Plasma membrane-enriched proteome of the human neuroblastoma xenograft COG-N-519x grown in mice (rows 1–266 of 4529)

COG-N-519x is a patient-derived neuroblastoma xenograft grown in immunodeficient mice. A plasma membrane-enriched fraction was isolated from the tumours by sucrose-gradient ultracentrifugation and measured by label-free mass spectrometry, as part of a search for tumour surface proteins suited to antibody-based therapies.

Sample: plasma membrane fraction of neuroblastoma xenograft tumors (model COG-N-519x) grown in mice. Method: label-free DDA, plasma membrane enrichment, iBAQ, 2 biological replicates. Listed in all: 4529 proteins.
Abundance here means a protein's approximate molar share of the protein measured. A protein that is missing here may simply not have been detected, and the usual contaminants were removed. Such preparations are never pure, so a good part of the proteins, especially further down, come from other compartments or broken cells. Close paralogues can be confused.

1. H4C1: 3.6%, known location: nucleus and chromosome
2. TUBA1B: 3.2%, known location: cytoplasm and cytoskeleton
3. CD81: 1.7%, known location: cell membrane and basolateral cell membrane
4. H3C15: 1.3%, known location: nucleus and chromosome
5. ACTG1: 1.2%, known location: cytoplasm and cytoskeleton
6. CHGA: 1.2%, known location: secreted and cytoplasmic vesicle
7. HSPA5: 1.1%, known location: endoplasmic reticulum and melanosome
8. TUBB4B: 0.97%, known location: cytoplasm and cytoskeleton
9. H2BC21/H2BC3/H2BC17/…: 0.92%, known location: nucleus and chromosome
10. ATP5F1B: 0.9%, known location: mitochondrion
11. DBH: 0.82%, known location: cytoplasmic vesicle and secretory vesicle lumen
12. CFL1: 0.82%, known location: nucleus and cytoplasm
13. H2AC20/H2AC18: 0.78%, known location: nucleus and chromosome
14. PTMA: 0.76%, known location: nucleus
15. RPLP2: 0.72%
16. TUBB: 0.7%, known location: cytoplasm and cytoskeleton
17. PPIA: 0.67%, known location: cytoplasm and secreted
18. GNB2: 0.66%, known location: cytoplasm and perinuclear region
19. EEF1A1/EEF1A1P5: 0.63%, known location: cytoplasm and nucleus
20. HSP90AA1: 0.62%, known location: nucleus and cytoplasm
21. ATP5F1A: 0.56%, known location: mitochondrion and cell membrane
22. GNB1: 0.55%
23. HSP90B1: 0.52%, known location: endoplasmic reticulum and sarcoplasmic reticulum lumen
24. PHB1: 0.51%, known location: mitochondrion and nucleus
25. H2AX/H2AC1: 0.47%, known location: nucleus and chromosome
26. CALR: 0.46%, known location: endoplasmic reticulum and cytoplasm
27. P4HB: 0.46%, known location: endoplasmic reticulum and melanosome
28. H2AZ2/H2AZ1: 0.45%, known location: nucleus and chromosome
29. BSG: 0.44%, known location: melanosome and cell membrane
30. CALM3/CALM2/CALM1: 0.44%, known location: cytoplasm and cytoskeleton
31. PPIB: 0.43%, known location: virion and endoplasmic reticulum
32. RAB7A: 0.42%, known location: cytoplasmic vesicle and phagosome membrane
33. COX7A2: 0.41%, known location: mitochondrion
34. THY1: 0.4%, known location: cell membrane
35. HSP90AB1: 0.4%, known location: cytoplasm and melanosome
36. RPL12: 0.38%, known location: cytoplasm
37. LRRC59: 0.38%, known location: microsome membrane and endoplasmic reticulum
38. RPS27A: 0.37%, known location: cytoplasm and nucleus
39. TUBB2B: 0.36%, known location: cytoplasm and cytoskeleton
40. MXRA7: 0.35%, known location: membrane
41. BASP1: 0.35%, known location: cell membrane and cell projection
42. HSPA8: 0.35%, known location: cytoplasm and melanosome
43. MARCKS: 0.34%, known location: cell membrane and cytoplasm
44. ARHGDIA: 0.34%, known location: cytoplasm
45. PHB2: 0.33%, known location: mitochondrion and cytoplasm
46. ATP1A3: 0.33%, known location: cell membrane
47. ENO1: 0.33%, known location: cytoplasm and cell membrane
48. VDAC1: 0.32%, known location: mitochondrion and cell membrane
49. NCAM1: 0.32%, known location: cell membrane and secreted
50. HSD17B12: 0.32%, known location: endoplasmic reticulum
51. GNAO1: 0.32%, known location: cell membrane and membrane
52. RPN1: 0.3%, known location: endoplasmic reticulum and melanosome
53. GNAI3: 0.3%, known location: cytoplasm and cell membrane
54. H1-5: 0.3%, known location: nucleus and chromosome
55. CANX: 0.29%, known location: endoplasmic reticulum and mitochondrion
56. UQCRC2: 0.29%, known location: mitochondrion
57. CYB5R3: 0.29%, known location: endoplasmic reticulum and mitochondrion
58. LAMTOR1: 0.28%, known location: lysosome and late endosome membrane
59. HMGB1/HMGB1P1: 0.28%, known location: nucleus and chromosome
60. GAPDH: 0.27%, known location: cytoplasm and cytosol
61. SLC25A6: 0.27%, known location: mitochondrion and membrane
62. RPN2: 0.26%, known location: endoplasmic reticulum
63. UCHL1: 0.26%, known location: cytoplasm and endoplasmic reticulum
64. NME1: 0.25%, known location: cytoplasm and nucleus
65. LAMTOR4: 0.25%, known location: lysosome
66. PDIA6: 0.25%, known location: endoplasmic reticulum and cell membrane
67. VAMP3: 0.24%, known location: early endosome membrane and recycling endosome membrane
68. PDIA3: 0.24%, known location: endoplasmic reticulum and melanosome
69. ALDOA: 0.24%, known location: cytoplasm and myofibril
70. PKM: 0.24%, known location: cytoplasm and nucleus
71. SET: 0.24%, known location: cytoplasm and cytosol
72. LAMTOR5: 0.24%, known location: lysosome and cytoplasm
73. GSTP1: 0.24%, known location: cytoplasm and mitochondrion
74. MTCH2: 0.23%, known location: mitochondrion
75. UQCRH: 0.23%, known location: mitochondrion
76. RPL18: 0.23%, known location: cytoplasm and cytosol
77. CNTFR: 0.22%, known location: cell membrane
78. TOMM22: 0.22%, known location: mitochondrion
79. GNG4: 0.22%, known location: cell membrane
80. H1-2: 0.21%, known location: nucleus and chromosome
81. ARL6IP1: 0.21%, known location: endomembrane system and endoplasmic reticulum
82. UQCRC1: 0.2%, known location: mitochondrion
83. ANP32A: 0.2%, known location: nucleus and cytoplasm
84. LDHA: 0.2%, known location: cytoplasm
85. FXYD6: 0.2%, known location: cell membrane
86. PEBP1: 0.2%, known location: cytoplasm
87. ARL8B: 0.2%, known location: late endosome membrane and lysosome
88. RPL30: 0.2%, known location: cytoplasm
89. RAB35: 0.2%, known location: cell membrane and membrane
90. RPL9: 0.2%, known location: cytoplasm
91. FIS1: 0.2%, known location: mitochondrion and peroxisome
92. ATP5PF: 0.2%, known location: mitochondrion
93. CALU: 0.19%, known location: endoplasmic reticulum and Golgi
94. MARCKSL1: 0.19%, known location: cytoplasm and cytoskeleton
95. HSPD1: 0.19%, known location: mitochondrion
96. GAL: 0.19%, known location: secreted
97. RPL10A: 0.19%, known location: cytoplasm
98. MTX2: 0.19%, known location: mitochondrion
99. DDOST: 0.18%, known location: endoplasmic reticulum
100. CHGB: 0.18%, known location: secreted
101. VAPB: 0.18%, known location: endoplasmic reticulum
102. ATP2A2: 0.18%, known location: endoplasmic reticulum and sarcoplasmic reticulum membrane
103. RAB14: 0.18%, known location: recycling endosome and early endosome membrane
104. GNG3: 0.18%, known location: cell membrane
105. GAP43: 0.18%, known location: cell membrane and cell projection
106. ATP1B3: 0.18%, known location: apical cell membrane and basolateral cell membrane
107. RPLP0/RPLP0P6: 0.18%, known location: nucleus and cytoplasm
108. ATP5PO: 0.18%, known location: mitochondrion
109. NDUFA5: 0.18%, known location: mitochondrion
110. RPL14: 0.17%, known location: cytoplasm
111. TOMM20: 0.17%, known location: mitochondrion
112. RPLP1: 0.17%
113. SOD1: 0.17%, known location: cytoplasm and nucleus
114. MT-CO3: 0.17%, known location: mitochondrion
115. PTRH2: 0.17%, known location: mitochondrion
116. RPL7A: 0.17%, known location: cytoplasm
117. SUMO2/SUMO4: 0.17%, known location: nucleus and pml body
118. ATP5F1D: 0.17%, known location: mitochondrion
119. VDAC2: 0.16%, known location: mitochondrion and membrane
120. TUBB8: 0.16%, known location: cytoplasm and cytoskeleton
121. GNAI2: 0.16%, known location: cytoplasm and cytoskeleton
122. SLC25A3: 0.16%, known location: mitochondrion
123. TXN: 0.15%, known location: nucleus and cytoplasm
124. RAB5C: 0.15%, known location: cell membrane and early endosome membrane
125. TMEM63B: 0.15%, known location: cell membrane and endoplasmic reticulum
126. RAC1: 0.15%, known location: cell membrane and melanosome
127. PDIA4: 0.15%, known location: endoplasmic reticulum and melanosome
128. RANBP1: 0.15%
129. RPL4: 0.15%, known location: cytoplasm
130. YWHAZ: 0.15%, known location: cytoplasm and melanosome
131. DAD1: 0.15%, known location: endoplasmic reticulum
132. ATP5ME: 0.15%, known location: mitochondrion
133. GNG10: 0.15%, known location: cell membrane
134. PGRMC2: 0.15%, known location: membrane and nucleus
135. PRKCSH: 0.15%, known location: endoplasmic reticulum
136. RPL36: 0.15%, known location: cytoplasm and cytosol
137. DLK1: 0.14%, known location: membrane and cytoplasm
138. UQCRB: 0.14%, known location: mitochondrion
139. RAB2A: 0.14%, known location: endoplasmic reticulum and melanosome
140. UQCR10: 0.13%, known location: mitochondrion
141. PRAF2: 0.13%, known location: endosome membrane
142. STMN1: 0.13%, known location: cytoplasm and cytoskeleton
143. H3C1/H3-4/H3-5: 0.13%, found in 1 of 2, known location: nucleus and chromosome
144. UBE2N/UBE2NL: 0.13%, known location: nucleus and cytoplasm
145. RPL11: 0.13%, known location: nucleus and nucleolus
146. TUBB3: 0.13%, known location: cytoplasm and cytoskeleton
147. STOML2: 0.13%, known location: cell membrane and mitochondrion
148. GNAQ: 0.13%, known location: cell membrane and Golgi
149. CISD2: 0.13%, known location: endoplasmic reticulum and mitochondrion
150. ATP6V1G1: 0.13%, known location: apical cell membrane
151. EIF4A1: 0.13%, known location: cytoplasm and perinuclear region
152. ATP5PD: 0.13%, known location: mitochondrion
153. ATP5MG: 0.12%, known location: mitochondrion
154. SLC16A1: 0.12%, known location: cell membrane and basolateral cell membrane
155. RAN: 0.12%, known location: nucleus and cytoplasm
156. ATP1A1: 0.12%, known location: cell membrane and basolateral cell membrane
157. HNRNPA2B1: 0.12%, known location: nucleus and nucleoplasm
158. ATP6V1B2: 0.12%, known location: apical cell membrane and melanosome
159. RAB11B: 0.12%, known location: recycling endosome membrane and cytoplasmic vesicle
160. MDK: 0.12%, known location: secreted
161. GNG2: 0.12%, known location: cell membrane
162. PRDX2: 0.12%, known location: cytoplasm
163. CTNNA1: 0.12%, known location: cytoplasm and cytoskeleton
164. COX5B: 0.12%, known location: mitochondrion
165. LAMTOR3: 0.12%, known location: late endosome membrane
166. MRPL12: 0.12%, known location: mitochondrion
167. VDAC3: 0.12%, known location: mitochondrion and membrane
168. TUBA1C: 0.12%, known location: cytoplasm and cytoskeleton
169. FLOT2: 0.12%, known location: cell membrane and membrane
170. YWHAE: 0.12%, known location: nucleus and cytoplasm
171. ARF1: 0.12%, known location: Golgi and synapse
172. PRDX1: 0.12%, known location: cytoplasm and melanosome
173. RHOA: 0.11%, known location: cell membrane and cytoplasm
174. RPL35: 0.11%, known location: cytoplasm
175. PGK1: 0.11%, known location: cytoplasm and cytosol
176. EBP: 0.11%, known location: endoplasmic reticulum and nucleus
177. HMGB2: 0.11%, known location: nucleus and chromosome
178. EIF5A/EIF5AL1: 0.11%, known location: cytoplasm and nucleus
179. EEF1B2: 0.11%
180. GANAB: 0.11%, known location: endoplasmic reticulum and Golgi
181. RPL27A: 0.11%, known location: cytoplasm
182. CTNNB1: 0.11%, known location: cytoplasm and nucleus
183. RPL17: 0.11%, known location: cytoplasm
184. COX4I1: 0.11%, known location: mitochondrion
185. RPL23: 0.11%, known location: cytoplasm
186. PAICS: 0.11%
187. NDUFA8: 0.11%, known location: mitochondrion
188. CYB561: 0.11%, known location: cytoplasmic vesicle and secretory vesicle
189. RPL19: 0.11%, known location: cytoplasm
190. SLC7A5: 0.11%, known location: apical cell membrane and cell membrane
191. ALYREF: 0.11%, known location: nucleus and cytoplasm
192. SCARB2: 0.11%, known location: lysosome
193. SPCS1: 0.11%, known location: endoplasmic reticulum
194. FASN: 0.1%, known location: cytoplasm and melanosome
195. TOMM70: 0.1%, known location: mitochondrion
196. SCAMP3: 0.1%, known location: membrane
197. RPS8: 0.1%, known location: cytoplasm and membrane
198. L1CAM: 0.1%, known location: cell membrane and cell projection
199. CTNND1: 0.1%, known location: cell junction and adherens junction
200. GNA11: 0.1%, known location: cell membrane and cytoplasm
201. RPL27: 0.1%, known location: cytoplasm and cytosol
202. CYB5B: 0.1%, known location: mitochondrion
203. SPCS3: 0.1%, known location: endoplasmic reticulum
204. CLTC: 0.1%, known location: cytoplasmic vesicle membrane and membrane
205. LDHB: 0.1%, known location: cytoplasm and mitochondrion
206. ARF4: 0.1%, known location: Golgi and membrane
207. YWHAQ: 0.099%, known location: cytoplasm
208. MYL12B: 0.099%
209. PTGES3: 0.098%, known location: cytoplasm
210. SSR3: 0.098%, known location: endoplasmic reticulum
211. SPCS2: 0.097%, known location: endoplasmic reticulum
212. TOMM40: 0.097%, known location: mitochondrion
213. ATP5F1C: 0.097%, known location: mitochondrion
214. IMMT: 0.096%, known location: mitochondrion
215. ACTC1: 0.094%, known location: cytoplasm and cytoskeleton
216. ATP5MK: 0.093%, known location: mitochondrion
217. RPL13: 0.093%, known location: cytoplasm
218. SEC22B: 0.093%, known location: endoplasmic reticulum and Golgi
219. ATP6V1E1: 0.093%, known location: apical cell membrane and cytoplasmic vesicle
220. NDUFB10: 0.093%, known location: mitochondrion
221. CYCS: 0.092%, known location: mitochondrion
222. GNB4: 0.091%
223. SFXN1: 0.091%, known location: mitochondrion
224. VCP: 0.091%, known location: cytoplasm and cytosol
225. SLC25A13: 0.09%, known location: mitochondrion
226. TMED10: 0.09%, known location: endoplasmic reticulum and Golgi
227. SLC3A2: 0.09%, known location: apical cell membrane and cell membrane
228. EEF2: 0.09%, known location: cytoplasm and nucleus
229. SEC61B: 0.089%, known location: endoplasmic reticulum
230. SRPRB: 0.089%, known location: endoplasmic reticulum
231. HNRNPK: 0.089%, known location: cytoplasm and nucleus
232. AHSA1: 0.089%, known location: cytoplasm and cytosol
233. NAPA: 0.088%, known location: cell membrane
234. DPYSL2: 0.088%, known location: cytoplasm and cytosol
235. NCL: 0.088%, known location: nucleus and nucleolus
236. CKB: 0.087%, known location: cytoplasm and cytosol
237. PGRMC1: 0.086%, known location: microsome membrane and smooth endoplasmic reticulum membrane
238. GNG5: 0.086%, known location: cell membrane
239. H2BC14/H2BC15/H2BC9/…: 0.085%, known location: nucleus and chromosome
240. TOMM7: 0.085%, found in 1 of 2, known location: mitochondrion
241. RPL6: 0.084%, known location: cytoplasm and cytosol
242. C1QBP: 0.084%, known location: mitochondrion and nucleus
243. ATP5PB: 0.084%, known location: mitochondrion
244. ATP6V1A: 0.083%, known location: cytoplasm and cytosol
245. FLOT1: 0.083%, known location: cell membrane and endosome
246. RABGAP1: 0.083%, known location: cytoplasm and cytosol
247. PTBP1: 0.083%, known location: nucleus
248. RALA: 0.083%, known location: cell membrane and cleavage furrow
249. TMX1: 0.082%, known location: endoplasmic reticulum and mitochondrion
250. MT-ATP6: 0.082%, known location: mitochondrion
251. UQCRFS1/UQCRFS1P1: 0.082%, known location: mitochondrion
252. RPL18A: 0.082%, known location: cytoplasm
253. COMT: 0.082%, known location: cytoplasm and cell membrane
254. RHOG: 0.082%, known location: cell membrane
255. MYL6: 0.081%
256. ATP6V0A1: 0.081%, known location: cytoplasmic vesicle and clathrin-coated vesicle membrane
257. TECR: 0.081%, known location: endoplasmic reticulum
258. SSR4: 0.081%, known location: endoplasmic reticulum
259. DNAJC5: 0.081%, known location: cytoplasm and cytosol
260. BANF1: 0.08%, known location: nucleus and chromosome
261. STXBP1: 0.08%, known location: cytoplasm and cytosol
262. CKAP4: 0.08%, known location: endoplasmic reticulum and cell membrane
263. IGF2: 0.08%, known location: secreted
264. TIMM50: 0.079%, known location: mitochondrion and nucleus
265. SLC25A5: 0.079%, known location: mitochondrion and membrane
266. YWHAG: 0.078%, known location: cytoplasm and cytosol

Chromogranin-A and dopamine beta-hydroxylase are among the most abundant proteins, marking a strongly neuroendocrine, catecholaminergic tumour, and the tetraspanin CD81 is unusually prominent. Mitochondrial ATP synthase subunits and prohibitins also rank high, so the fraction carries mitochondrial membranes. Mouse host tissue and blood contribute to the sample.